Drosophila melanogaster Ttd14 (TRPL translocation defect protein 14)

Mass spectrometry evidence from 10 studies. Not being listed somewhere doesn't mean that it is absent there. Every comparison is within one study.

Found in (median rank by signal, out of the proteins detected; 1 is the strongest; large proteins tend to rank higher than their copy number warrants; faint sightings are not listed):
  preblastoderm embryo extract — rank 550 of 2500 (1 study)
  head — rank 1800 of 5300 (3 studies, 1600 to 2000)
  larva — rank 2100 of 5000 (1 study)
  prepupa — rank 3200 of 6900 (1 study)
  S2R+ cells — rank 2600 of 4200 (1 study)
  testis — rank 3500 of 5700 (1 study)

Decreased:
  dissected guts of adult female Drosophila melanogaster; P. entomophila infection (16 h) vs uninfected: 1.6x (n=5)

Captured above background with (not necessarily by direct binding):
  anti-GFP pull-downs from salivary glands of third instar Drosophila melanogaster larvae; MIM-Emerald pull-down vs yw control pull-down: quantified only in MIM-Emerald (n=4)

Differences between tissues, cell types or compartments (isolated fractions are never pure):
  Drosophila melanogaster; jump muscle vs flight muscle: 1.7x higher (n=2)